## SLC4A1AP – Uncharacterized protein in Bos taurus

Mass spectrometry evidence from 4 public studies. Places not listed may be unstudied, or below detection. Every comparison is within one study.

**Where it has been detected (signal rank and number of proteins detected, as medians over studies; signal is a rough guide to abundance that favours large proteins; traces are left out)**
* MDBK cells (Bos taurus with Caprine alphaherpesvirus 1) — rank 1500 of 3100 (1 study)
* MDBK cells — rank 1600 of 3100 (1 study)
* granulosa cells — rank 2100 of 4100 (1 study)
* testis — rank 2400 of 4400 (1 study)
* myoblasts — rank 2600 of 4800 (1 study)

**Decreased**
* conventional differentiation medium vs undifferentiated myoblasts in myoblast medium — primary bovine myoblast lines derived from skeletal muscle and expanded in culture — 1.9x (n=2)